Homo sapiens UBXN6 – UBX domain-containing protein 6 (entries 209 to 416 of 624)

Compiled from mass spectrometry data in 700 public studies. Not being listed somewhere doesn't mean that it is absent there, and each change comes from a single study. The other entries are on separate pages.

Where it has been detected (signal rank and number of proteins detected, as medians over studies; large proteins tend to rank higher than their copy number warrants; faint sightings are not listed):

• RKO cells  no. 3000 of 7100 (4 studies, 2400 to 3400)
• brain microvascular endothelial cells  no. 2600 of 5100 (4 studies, 2000 to 2600)
• OVSAHO cells  no. 2500 of 5000 (1 study)
• A-498 cells  no. 3100 of 7400 (1 study)
• sonicate fluid  no. 1900 of 2700 (1 study)
• U2OS cells  no. 3000 of 7000 (10 studies, middle half 2700 to 3100)
• liver sinusoidal endothelial cells  no. 3000 of 6800 (1 study)
• LX-2 cells  no. 3100 of 7300 (2 studies, 2700 to 3500)
• dermal lymphatic endothelial cells  no. 2500 of 4600 (1 study)
• HFFF-TERT fibroblasts  no. 3000 of 6900 (2 studies, 2500 to 3600)
• HFF-1 cells  no. 3100 of 7200 (2 studies, 3000 to 3100)
• bile duct  no. 2500 of 4600 (1 study)
• regulatory T cells  no. 2000 of 3100 (1 study)
• HUVEC  no. 3400 of 8500 (3 studies, 2800 to 4100)
• LGG275 astrocytoma cells  no. 2700 of 5300 (1 study)
• HMC3 cells  no. 3300 of 8100 (2 studies, 1800 to 4900)
• U-87 MG cells  no. 3300 of 7900 (2 studies, 3100 to 3500)
• RC-K8 cells  no. 3300 of 7800 (1 study)
• CD4+CCR6+ T cells  no. 2600 of 5000 (1 study)
• conventional CD4+ T cells  no. 2000 of 3000 (1 study)
• limbal epithelial stem cells  no. 2400 of 4100 (1 study)
• PNT1A cells  no. 2700 of 5300 (1 study)
• craniopharyngioma  no. 2300 of 3600 (1 study)
• mammary epithelial and breast cancer cell lines  no. 2500 of 4300 (1 study)
• T-REx-293 cells  no. 3200 of 7100 (2 studies, 2600 to 3700)
• spleen  no. 2100 of 3200 (1 study)
• NCI-H23 cells  no. 2900 of 6100 (2 studies, 2100 to 3800)
• mitral valve  no. 2100 of 3000 (1 study)
• pancreatic cancer cell lines  no. 2200 of 3500 (1 study)
• UPMM3 cells  no. 2100 of 3200 (1 study)
• chronic lymphocytic leukemia cells  no. 2300 of 3800 (3 studies, 1500 to 3000)
• leukemic stem/progenitor cells  no. 3400 of 7800 (1 study)
• AC16 cells  no. 3100 of 6500 (2 studies, 2600 to 3500)
• iPSC-derived macrophages  no. 2600 of 4500 (4 studies, 1300 to 2900)
• mobilized peripheral blood CD34+ cells  no. 3500 of 8300 (1 study)
• SW620 cells  no. 3400 of 7900 (1 study)
• H4 cells  no. 2700 of 5100 (1 study)
• colon  no. 2600 of 4600 (4 studies, 2000 to 3000)
• dermal microvascular endothelial cells  no. 3100 of 6700 (2 studies, 2900 to 3400)
• osteosarcoma cells  no. 3200 of 7100 (1 study)
• H226 cells  no. 2200 of 3100 (1 study)
• astrocytes  no. 2900 of 5600 (1 study)
• kidney  no. 2500 of 4200 (2 studies, 2400 to 2600)
• midbrain organoids  no. 3100 of 6300 (1 study)
• A375 cells  no. 3000 of 6000 (12 studies, middle half 2500 to 3600)
• MOLM-13 cells  no. 3400 of 7600 (2 studies, 3200 to 3600)
• diffuse intrinsic pontine glioma cells  no. 2200 of 3300 (1 study)
• naive pluripotent stem cells  no. 2500 of 4300 (1 study)
• naive T cells  no. 2800 of 5400 (1 study)
• germinal vesicle oocytes  no. 3000 of 6000 (1 study)
• kidney cortex  no. 3000 of 6200 (1 study)
• telencephalic organoids  no. 3000 of 5900 (1 study)
• urothelial cells  no. 3400 of 7500 (1 study)
• memory T cells  no. 2900 of 5500 (1 study)
• ovarian tumor  no. 3300 of 7300 (3 studies, 2300 to 3800)
• lymphoma cell lines  no. 3700 of 9100 (1 study)
• jejunal enteroids  no. 3200 of 6700 (1 study)
• SKOV3-IP1 cells  no. 3100 of 6300 (1 study)
• astrocytes (Homo sapiens with Severe acute respiratory syndrome coronavirus 2)  no. 3000 of 5600 (1 study)
• femoral artery  no. 2400 of 3600 (1 study)
• THP-1 cells  no. 2900 of 5100 (4 studies, 1700 to 4800)
• monocyte-derived mature dendritic cells  no. 2500 of 3900 (1 study)
• U1 cells (Homo sapiens with Human immunodeficiency virus 1)  no. 3200 of 6400 (1 study)
• aortic endothelial cells  no. 3100 of 6100 (2 studies, 2300 to 4000)
• iPSC-derived dopaminergic neurons  no. 3800 of 8800 (1 study)
• astrocytes (Homo sapiens with Human immunodeficiency virus 1 with Severe acute respiratory syndrome coronavirus 2)  no. 3000 of 5600 (1 study)
• HFFF-TERT fibroblasts (Homo sapiens with Vaccinia virus)  no. 3400 of 6900 (2 studies, 2900 to 3900)
• neurons  no. 3100 of 5800 (1 study)
• lung  no. 2900 of 5300 (6 studies, 2100 to 3600)
• urothelial cells (Homo sapiens with BK polyomavirus)  no. 3500 of 7500 (1 study)
• liver endothelial cells  no. 3700 of 8400 (1 study)
• 1BR3-hTERT cells  no. 3500 of 7400 (1 study)
• blood neutrophils  no. 2700 of 4400 (4 studies, 1700 to 2900)
• HAP1 cells  no. 3500 of 7200 (7 studies, 1200 to 4500)
• luminal progenitor cells  no. 3100 of 5800 (1 study)
• double-positive cells  no. 3100 of 5800 (1 study)
• colon organoids  no. 3500 of 7500 (1 study)
• patient-derived glioblastoma cells  no. 2600 of 4100 (1 study)
• LM2 cells  no. 3400 of 7100 (1 study)
• HK-2 cells (Homo sapiens with Severe acute respiratory syndrome coronavirus 2)  no. 2700 of 4300 (1 study)
• HEK293A cells  no. 2700 of 4400 (1 study)
• GSC456 glioblastoma stem cells  no. 3400 of 7000 (1 study)
• ovarian carcinoma  no. 2700 of 4400 (1 study)
• SH-SY5Y cells  no. 3700 of 8000 (10 studies, middle half 3300 to 4100)
• Panc 10.05 cells  no. 3000 of 5500 (1 study)
• PANC-1 cells  no. 3700 of 8200 (2 studies, 2200 to 5300)
• MDA-MB-231 cells  no. 3400 of 6600 (11 studies, middle half 3200 to 4100)
• blood outgrowth endothelial cells  no. 3800 of 8300 (1 study)
• RPE1 cells  no. 3000 of 5100 (2 studies, 2900 to 3000)
• hepatic stellate cells  no. 3300 of 6400 (1 study)
• BT-20 cells  no. 3800 of 8100 (1 study)
• PC-3 cells  no. 3500 of 7200 (6 studies, 2700 to 4100)
• VCaP cells  no. 3300 of 6300 (2 studies, 3100 to 3500)
• BJ-5ta cells  no. 3400 of 6400 (1 study)
• AML blasts  no. 3200 of 5800 (2 studies, 3000 to 3400)
• macrophages  no. 2600 of 3900 (1 study)
• nasal epithelium ALI culture  no. 2800 of 4300 (1 study)
• colon goblet cells  no. 3500 of 6800 (1 study)
• MM.1S cells  no. 3500 of 6800 (5 studies, 1600 to 4000)
• kidney endothelial cells  no. 3900 of 8500 (1 study)
• mesangial cells  no. 3500 of 6800 (1 study)
• KG-1a cells  no. 3300 of 6000 (1 study)
• IMR-90 cells  no. 3700 of 7500 (1 study)
• OCI-Ly1 cells  no. 3800 of 7900 (1 study)
• 22Rv1 cells  no. 3200 of 5600 (6 studies, 2300 to 3700)
• breast tumor  no. 3300 of 5800 (2 studies, 3100 to 3400)
• CD34+ hematopoietic stem/progenitor cells  no. 3600 of 7000 (1 study)
• T47D cells  no. 3300 of 5900 (3 studies, 2400 to 3800)
• lung endothelial cells  no. 4000 of 8500 (1 study)
• cerebral organoids  no. 3400 of 6100 (7 studies, 1100 to 4200)
• WM239A cells  no. 3700 of 7200 (1 study)
• cardiac endothelial cells  no. 4000 of 8400 (1 study)
• ERα-CALUX cells  no. 3000 of 4700 (1 study)
• KCNR cells  no. 4100 of 8700 (1 study)
• aortic smooth muscle cells  no. 3200 of 5300 (1 study)
• MEG-01 cells  no. 3700 of 7300 (2 studies, 3700 to 3800)
• liver  no. 3200 of 5300 (9 studies, middle half 2900 to 3500)
• myocardium  no. 3400 of 6000 (1 study)
• Merkel cell carcinoma xenograft tumor (Homo sapiens with Mus musculus)  no. 4500 of 11000 (1 study)
• iPSC-derived astrocytes (Homo sapiens with JC polyomavirus)  no. 3800 of 7600 (1 study)
• HEK293 cells  no. 3700 of 7200 (22 studies, middle half 3300 to 4400)
• transplanted colon organoids  no. 3600 of 6700 (1 study)
• HaCaT cells  no. 4200 of 9000 (2 studies)
• valve interstitial cells  no. 3900 of 7600 (1 study)
• nasal epithelium ALI culture (Homo sapiens with Severe acute respiratory syndrome coronavirus 2)  no. 2900 of 4300 (1 study)
• K562 cells  no. 3700 of 6900 (14 studies, middle half 2900 to 4300)
• thoracic aorta  no. 3700 of 6800 (1 study)
• H1299 cells  no. 3800 of 7500 (2 studies, 3100 to 4600)
• low-grade serous ovarian carcinoma cell lines  no. 3300 of 5500 (1 study)
• carotid atherosclerotic plaque  no. 3000 of 4400 (1 study)
• D283 Med cells  no. 4400 of 9600 (1 study)
• EOL-1 cells  no. 3400 of 5900 (1 study)
• HepG2 cells  no. 4100 of 8200 (5 studies, 3800 to 5700)
• jejunal enterocytes  no. 3500 of 6200 (1 study)
• keratinocytes  no. 3000 of 4500 (2 studies, 2800 to 3200)
• SNU-423 cells  no. 3700 of 6600 (1 study)
• stem cell-derived islets  no. 3100 of 4700 (1 study)
• pleura  no. 3400 of 5500 (1 study)
• embryonic stem cells  no. 4300 of 9000 (3 studies, 3800 to 5100)
• proximal tubular epithelial cells  no. 3600 of 6400 (1 study)
• MCF10A cells  no. 3900 of 7300 (4 studies, 3400 to 4300)
• brain endothelial cells  no. 4200 of 8500 (1 study)
• OV231 cells  no. 3900 of 7200 (1 study)
• neural progenitor cells  no. 3500 of 5700 (1 study)
• Ramos cells  no. 3800 of 6700 (2 studies, 3600 to 4000)
• HL-60 cells  no. 3400 of 5500 (2 studies)
• DLD-1 cells  no. 4300 of 8900 (3 studies, 3500 to 4400)
• brain organoids (Homo sapiens with Oropouche virus)  no. 3300 of 5200 (1 study)
• OVCAR-8 cells  no. 3700 of 6300 (2 studies, 3100 to 4200)
• cardiac organoids  no. 3700 of 6600 (1 study)
• SW1463 cells  no. 4300 of 8600 (1 study)
• MAST109 cells  no. 4300 of 8700 (1 study)
• fibroblasts  no. 3800 of 6800 (3 studies, 2100 to 4100)
• liver metastasis  no. 3900 of 7000 (1 study)
• prostate cancer cells  no. 4500 of 9600 (1 study)
• peripheral blood leukemia cells  no. 3500 of 5600 (3 studies, 3200 to 3700)
• neutrophils  no. 3300 of 5000 (1 study)
• Jurkat cells  no. 4000 of 7500 (7 studies, 2300 to 4400)
• HEK293T cells  no. 4000 of 7200 (16 studies, middle half 3500 to 4600)
• cultured cancer cells  no. 4300 of 8300 (1 study)
• iPSC-derived myoblasts  no. 3500 of 5700 (1 study)
• MCF7 and T47D cells  no. 4000 of 7400 (1 study)
• H460 cells  no. 3800 of 6500 (1 study)
• T-ALL cells  no. 4100 of 7500 (1 study)
• Mast97 cells  no. 4400 of 8700 (1 study)
• AsPC-1 cells  no. 3800 of 6700 (1 study)
• OCI-AML5 cells  no. 3600 of 5900 (1 study)
• renal proximal tubular epithelial cells (Homo sapiens with BK polyomavirus)  no. 4100 of 7500 (1 study)
• IGROV1 cells  no. 3400 of 5200 (1 study)
• SK-MEL-239 cells  no. 3200 of 4700 (1 study)
• AML cells  no. 3900 of 6600 (1 study)
• Hep3B2.1-7 cells  no. 3800 of 6600 (1 study)
• K029A cells  no. 3900 of 6600 (1 study)
• DKFZ-BT40 cells  no. 3600 of 5600 (1 study)
• U-937 cells  no. 3800 of 6400 (3 studies, 2800 to 4000)
• HBEC3-KT cells  no. 3200 of 4600 (1 study)
• A549-ACE2 cells  no. 3800 of 6300 (1 study)
• Kasumi-1 cells  no. 3700 of 5900 (1 study)
• Huh7 cells  no. 4100 of 7500 (8 studies, middle half 3500 to 4700)
• renal proximal tubular epithelial cells  no. 4200 of 7500 (1 study)
• A549 cells  no. 4100 of 7300 (14 studies, middle half 3700 to 4600)
• NCI-H2030 cells  no. 3800 of 6200 (1 study)
• MCF-7 cells  no. 4200 of 7400 (11 studies, middle half 3400 to 4400)
• MD55A3 cells  no. 4200 of 7700 (1 study)
• A549-ACE2 cells (Homo sapiens with Severe acute respiratory syndrome coronavirus 2)  no. 3700 of 5700 (2 studies, 3500 to 3800)
• OCI-AML3 cells  no. 3700 of 6000 (1 study)
• JeKo-1 cells  no. 3600 of 5500 (1 study)
• QBI-293 cells  no. 4000 of 7000 (1 study)
• Caco-2 cells  no. 4000 of 6800 (3 studies, 3000 to 5000)
• Ewing sarcoma xenograft tumors (Homo sapiens with Mus musculus)  no. 3600 of 5600 (1 study)
• MFM223 and MDA-MB-231 cells  no. 4000 of 6900 (1 study)
• HT-1080 cells  no. 4400 of 8200 (3 studies, 2800 to 4800)
• iPSC-derived neurons  no. 4200 of 7500 (4 studies, 2400 to 5200)
• NCI-H1568 cells  no. 4100 of 7200 (1 study)
• differentiated neural progenitor cells  no. 3800 of 5900 (1 study)
• SK-MEL-2 cells  no. 4000 of 6600 (1 study)
• 293T cells  no. 4300 of 7600 (1 study)
• iPSC-derived cardiomyocytes  no. 3900 of 6400 (4 studies, 3200 to 5100)
• Flp-In T-REx 293 cells  no. 4500 of 8300 (1 study)
• 293T cells (Homo sapiens with Severe acute respiratory syndrome coronavirus 2)  no. 4300 of 7600 (1 study)
• vertebra  no. 3700 of 5700 (1 study)
• SUM159PT cells  no. 3800 of 5800 (2 studies, 3200 to 4300)
• RS4;11 cells  no. 3800 of 5800 (1 study)
• peripheral blood AML blasts  no. 3700 of 5500 (1 study)
• HCT116 cells  no. 4000 of 6700 (15 studies, middle half 3700 to 4700)
• KBM-7 cells  no. 4300 of 7500 (1 study)
• HFFF-TERT fibroblasts (Homo sapiens with Human betaherpesvirus 5)  no. 4400 of 7800 (1 study)
• DU145 cells  no. 3900 of 6200 (2 studies, 3700 to 4100)